IGL (Immmunoglobulin lambda light chain variable region), Equus caballus [A0A0A1E6H1]

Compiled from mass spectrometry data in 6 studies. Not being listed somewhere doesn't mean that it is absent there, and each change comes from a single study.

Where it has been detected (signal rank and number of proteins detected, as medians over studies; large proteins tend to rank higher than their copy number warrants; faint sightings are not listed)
  uterine fluid: no. 19 of 360 (1 study)
  seminal plasma: no. 64 of 550 (1 study)
  blood plasma: no. 34 of 110 (2 studies, 5 to 64)
  blood serum: no. 63 of 110 (1 study)
  synovial fluid: no. 150 of 420 (2 studies, 16 to 290)

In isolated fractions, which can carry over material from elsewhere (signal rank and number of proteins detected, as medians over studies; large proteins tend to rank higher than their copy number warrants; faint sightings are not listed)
  synovial fluid, depleted of abundant proteins: no. 51 of 280 (1 study)